Title: PE 38:4

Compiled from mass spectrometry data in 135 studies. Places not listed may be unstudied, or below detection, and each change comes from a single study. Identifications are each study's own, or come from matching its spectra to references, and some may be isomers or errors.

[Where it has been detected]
* blood plasma (Homo sapiens)	19 studies
* liver (Mus musculus)	16 studies
* blood serum (Homo sapiens)	7 studies
* blood serum (Mus musculus)	6 studies
* blood plasma (Mus musculus)	5 studies
* blood plasma (Rattus norvegicus)	5 studies
* skeletal muscle (Mus musculus)	4 studies
* brain (Mus musculus)	3 studies
* kidney (Mus musculus)	3 studies
* cecal contents (Mus musculus)	3 studies
* retina (Mus musculus)	3 studies
* sciatic nerve (Mus musculus)	3 studies
* cerebral cortex (Mus musculus)	3 studies
* Huh-7 Lok cells (Homo sapiens)	2 studies
* liver (Homo sapiens)	2 studies
* iPSC-derived microglia (Homo sapiens)	2 studies
* feces (Mus musculus)	2 studies
* white adipose tissue (Mus musculus)	2 studies
* heart (Mus musculus)	2 studies
* lung airways (Mus musculus)	2 studies
* colon (Rattus norvegicus)	2 studies
* eggs (Aedes albopictus)	1 study
* leaf (Arabidopsis thaliana)	1 study
* root (Arabidopsis thaliana)	1 study
* blood plasma (Bos taurus)	1 study
* uterine flush (Bos taurus)	1 study
* follicular fluid (Bos taurus)	1 study
* duodenum (Canis lupus familiaris)	1 study
* ileum (Canis lupus familiaris)	1 study
* rectum (Canis lupus familiaris)	1 study
* blood plasma (Canis lupus familiaris)	1 study
* larva (Danio rerio)	1 study
* whole body (Haemonchus contortus)	1 study
* MDA-MB-468 cells (Homo sapiens)	1 study
* SKOV3IP1 cells (Homo sapiens)	1 study
* adipocytes (Homo sapiens)	1 study
* urine (Homo sapiens)	1 study
* kidney (Homo sapiens)	1 study
* bronchoalveolar lavage fluid (Homo sapiens)	1 study
* white adipose tissue (Homo sapiens)	1 study
* Huh7 cells (Homo sapiens)	1 study
* subcutaneous adipose tissue (Homo sapiens)	1 study
* GSC 8-11 cells (Homo sapiens)	1 study
* pancreatic cyst fluid (Homo sapiens)	1 study
* skeletal muscle (Homo sapiens)	1 study
* muscle (Homo sapiens)	1 study
* K562 cells (Homo sapiens)	1 study
* BT-549 cells (Homo sapiens)	1 study
* CD4+ T cells (Homo sapiens)	1 study
* prostate (Homo sapiens)	1 study
* 22Rv1 cells (Homo sapiens)	1 study
* BE(1)N cells (Homo sapiens)	1 study
* BE(2) cells (Homo sapiens)	1 study
* CHLA-122 cells (Homo sapiens)	1 study
* CHLA-136 cells (Homo sapiens)	1 study
* CHLA-15 cells (Homo sapiens)	1 study
* CHLA-20 cells (Homo sapiens)	1 study
* COG-N-144 cells (Homo sapiens)	1 study
* COG-N-145 cells (Homo sapiens)	1 study
* hepatocytes (Homo sapiens)	1 study
* HCT116 cells (Homo sapiens)	1 study
* umbilical cord blood plasma (Homo sapiens)	1 study
* cord blood plasma (Homo sapiens)	1 study
* HOG cells (Homo sapiens)	1 study
* brain organoids (Homo sapiens)	1 study
* HEK293T cells (Homo sapiens)	1 study
* neutrophils (Homo sapiens)	1 study
* thyroid (Homo sapiens)	1 study
* hippocampus (Homo sapiens)	1 study
* frontal cortex (Homo sapiens)	1 study
* HEK293 cells (Homo sapiens)	1 study
* microglia (Homo sapiens)	1 study
* A549 cells (Homo sapiens)	1 study
* juvenile whole animal (Metacarcinus magister)	1 study
* whole animal (Metacarcinus magister)	1 study
* C2C12 cells (Mus musculus)	1 study
* adrenal gland (Mus musculus)	1 study
* brown adipose tissue (Mus musculus)	1 study
* ear skin (Mus musculus)	1 study
* eye (Mus musculus)	1 study
* small intestine (Mus musculus)	1 study
* testis (Mus musculus)	1 study
* embryonic fibroblasts (Mus musculus)	1 study
* embryonic stem cells (Mus musculus)	1 study
* induced pluripotent stem cells (Mus musculus)	1 study
* epididymal white adipose tissue (Mus musculus)	1 study
* intestine (Mus musculus)	1 study
* proximal small intestine (Mus musculus)	1 study
* distal small intestine (Mus musculus)	1 study
* peritoneal macrophages (Mus musculus)	1 study
* bone marrow-derived macrophages (Mus musculus)	1 study
* gastric antrum (Mus musculus)	1 study
* gastric corpus (Mus musculus)	1 study
* dorsal root ganglion (Mus musculus)	1 study
* macrophages (Mus musculus)	1 study
* epididymal adipose tissue (Mus musculus)	1 study
* cecum (Mus musculus)	1 study
* cecum (Mus musculus with Bacteroides thetaiotaomicron)	1 study
* RAW264.7 cells (Mus musculus)	1 study
* basal ganglia (Mus musculus)	1 study
* cerebellum (Mus musculus)	1 study
* hippocampus (Mus musculus)	1 study
* hypothalamus (Mus musculus)	1 study
* medulla (Mus musculus)	1 study
* midbrain (Mus musculus)	1 study
* olfactory bulb (Mus musculus)	1 study
* pons (Mus musculus)	1 study
* thalamus (Mus musculus)	1 study
* entorhinal cortex (Mus musculus)	1 study
* primary visual cortex (Mus musculus)	1 study
* cortical neurons (Mus musculus)	1 study
* activated B cells (Mus musculus)	1 study
* CH12 cells (Mus musculus)	1 study
* blood serum (Mus musculus with Toxoplasma gondii)	1 study
* spinal cord (Mus musculus)	1 study
* lung (Mus musculus)	1 study
* mPDAC1 cells (Mus musculus)	1 study
* pancreatic tumor cancer cells (Mus musculus)	1 study
* pancreatic cancer cells (Mus musculus)	1 study
* embryonic cerebral cortex (Mus musculus)	1 study
* CD4+ T cells (Mus musculus)	1 study
* portal vein plasma (Mus musculus)	1 study
* microglia (Mus musculus)	1 study
* cortex (Mus musculus)	1 study
* supraspinatus muscle (Rattus norvegicus)	1 study
* distal colon (Rattus norvegicus)	1 study
* intestinal neoplasm (Rattus norvegicus)	1 study
* hippocampus (Rattus norvegicus)	1 study
* cortex (Rattus norvegicus)	1 study
* hypothalamus (Rattus norvegicus)	1 study
* gastrocnemius muscle (Rattus norvegicus)	1 study
* skeletal muscle (vastus lateralis) (Rattus norvegicus)	1 study
* heart (Rattus norvegicus)	1 study
* kidney (Rattus norvegicus)	1 study
* adrenal gland (Rattus norvegicus)	1 study
* spleen (Rattus norvegicus)	1 study
* ovary (Rattus norvegicus)	1 study
* lung (Rattus norvegicus)	1 study
* small intestine (Rattus norvegicus)	1 study
* liver (Rattus norvegicus)	1 study
* brown adipose tissue (Rattus norvegicus)	1 study
* white adipose tissue (Rattus norvegicus)	1 study
* vena cava (Rattus norvegicus)	1 study
* adult female worms (Schistosoma mansoni)	1 study
* cultured cells (Trypanosoma brucei brucei)	1 study

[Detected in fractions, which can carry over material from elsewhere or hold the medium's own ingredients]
* corpus luteum, lipid droplets (Bos taurus)	1 study
* blood plasma, HDL (Homo sapiens)	1 study
* HT-29 cells, culture medium (Homo sapiens)	1 study
* Caco-2 cells, culture medium (Homo sapiens)	1 study
* frontal cortex, extracellular vesicles (Homo sapiens)	1 study
* gastric antrum, isolated glands (Mus musculus)	1 study
* gastric corpus, isolated glands (Mus musculus)	1 study
* RAW264.7 cells, dense microsomes (Mus musculus)	1 study
* RAW264.7 cells, mitochondria (Mus musculus)	1 study
* RAW264.7 cells, nucleus (Mus musculus)	1 study
* RAW264.7 cells, plasma membrane (Mus musculus)	1 study
* gastrocnemius muscle, mitochondria (Rattus norvegicus)	1 study

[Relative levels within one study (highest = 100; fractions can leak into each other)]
* Canis lupus familiaris: duodenum 100, rectum 5, ileum 4, colon 3

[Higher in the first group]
* db/db diabetic vs db/m control [blood plasma of mice]: 3.1× (n=5)
* high-fat diet vs control diet, at 24 weeks [blood plasma of male C57BL/6 mice]: 1.8× (n=8)
* high-fat diet with placebo vs chow diet [plasma of 129S1/SvImJ mice from Jackson Laboratory]: 1.6× (n=4)
* high-fat diet with placebo vs chow diet [plasma of 129S6/SvEvTac mice from Taconic Farms]: 1.6× (n=4)
* 72 h after total body irradiation vs before irradiation [blood plasma of patients receiving hematopoietic stem cell transplantation]: 2.3× (n=36)
* high-fat diet vs low-fat control diet, before meal [blood plasma of rats fed a high-fat diet vs blood plasma of rats fed a low-fat control diet]: 1.7× (n=10)
* high-fat diet vs chow diet, both with plain water [serum of adult male C57BL/6 mice]: 1.7× (n=11)
* Toxoplasma gondii infection (7 weeks) vs uninfected [serum of adult male C57BL/6 mice]: 1.6× (n=8)
* TgLC vs TgL mice after tamoxifen, both fasted [serum of adult mice]: 2× (n=4)
* high fat diet vs control diet, in Chchd10 S55L mutant mice [serum of 250-day-old female mice]: 1.9× (n=6)
* high-fat diet (placebo water) vs chow diet [cecal contents of 129S1/SvImJ mice]: 2.2× (n=4)
* high-fat diet (placebo water) vs chow diet [cecal contents of 129S6/SvEvTac mice]: 3.9× (n=4)
* esophageal adenocarcinoma vs healthy normal esophagus [esophageal biopsy tissue from patients]: 2.5× (n=10)
* outer layer of 3D spheroid vs 2D monolayer [human HCT 116 colon carcinoma cells]: 1.6× (n=4)
* GBA1 knockout vs wild type [human iPSC-derived microglia-like cells (iMG)]: 1.6× (n=3)
* high-fat diet for offspring vs control diet, mothers on control diet [liver of adult male C57BL/6 mice]: 1.6× (n=5)
* high-fat diet for mother and offspring vs control diet for both [liver of adult male C57BL/6 mice]: 1.8× (n=4)
* alpha-eleostearic acid (50 uM, 24 h) vs vehicle, in RPMI [mouse pancreatic ductal adenocarcinoma mPDAC1 cells cultured in RPMI]: 3.2× (n=3)
* alpha-eleostearic acid (50 uM, 24 h) vs vehicle, in TIFM [mouse pancreatic ductal adenocarcinoma mPDAC1 cells cultured in tumor interstitial fluid medium (TIFM)]: 4.9× (n=3)
* alpha-eleostearic acid (50 uM, 24 h) vs vehicle, in TIFM plus arginine [mouse pancreatic ductal adenocarcinoma mPDAC1 cells cultured in TIFM supplemented with arginine (1.149 mM)]: 4.5× (n=3)
* tung oil-BSA vs fatty acid-free BSA, cells in TIFM [mouse mPDAC1 pancreatic cancer cells cultured in TIFM (tumor interstitial fluid medium)]: 2.2× (n=3)
* Ldlr knockout vs wild type, both on high cholesterol/high fat diet [thioglycollate-elicited peritoneal macrophages of male mice]: 1.5× (n=9)

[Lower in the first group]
* resistant starch diet vs control starch diet [blood plasma of rats]: 1.6× (n=7)
* cirrhosis vs normal liver histology [blood plasma from adult patients undergoing surgery]: 2× (n=20)
* Fads2 knockout vs wild type [brain of 8-10 week old male C57BL/6J mice]: 2× (n=3)
* Fads2 knockout vs wild type [brown adipose tissue of 8-10 week old male C57BL/6J mice]: 1.8× (n=3)
* fish oil vs no fish oil, both with AOM [colon of rats]: 1.7× (n=3)
* Fads2 knockout vs wild type [ear skin of 8-10 week old male C57BL/6J mice]: 2.3× (n=3)
* Fads2 knockout vs wild type [eye of 8-10 week old male C57BL/6J mice]: 2.3× (n=3)
* specific-pathogen-free microbiota vs germ-free [feces of adult C57BL/6 mice]: 5.1× (n=6)
* infarct region 3 days after ischemia/reperfusion vs sham control [left ventricle heart tissue of mice]: 1.9× (n=6)
* infarct region 7 days after ischemia/reperfusion vs sham control [left ventricle heart tissue of mice]: 2× (n=6)
* border region 3 days after ischemia/reperfusion vs sham control [left ventricle heart tissue of mice]: 1.9× (n=6)
* Fads2 knockout vs wild type [liver of 8-10 week old male C57BL/6J mice]: 1.9× (n=3)
* lipid-depleted vs lipid-replete serum, in RPMI [KrasG12D; Trp53-null mouse pancreatic ductal adenocarcinoma cells (mPDAC1) cultured in RPMI-1640]: 2.1× (n=3)
* high cholesterol/high fat diet vs normal diet, both wild type [thioglycollate-elicited peritoneal macrophages of male mice]: 1.7× (n=9)
* Fads2 knockout vs wild type [skeletal muscle of 8-10 week old male C57BL/6J mice]: 2.6× (n=3)
* aged (112 weeks) vs young (8 weeks) [femoral muscle of male C57BL/6J mice]: 2.1× (n=5)
* Fads2 knockout vs wild type [small intestine of 8-10 week old male C57BL/6J mice]: 4× (n=3)
* Fads2 knockout vs wild type [white adipose tissue of 8-10 week old male C57BL/6J mice]: 3.3× (n=3)

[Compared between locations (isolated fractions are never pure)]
* cerebellum vs cerebral cortex, both 16 weeks old [Mus musculus]: 2.3× lower (n=16)
* colon vs ileum [Canis lupus familiaris]: 3.1× lower (n=6)
* ileum vs duodenum [gastrointestinal tract samples of dogs]: 18× lower (n=6)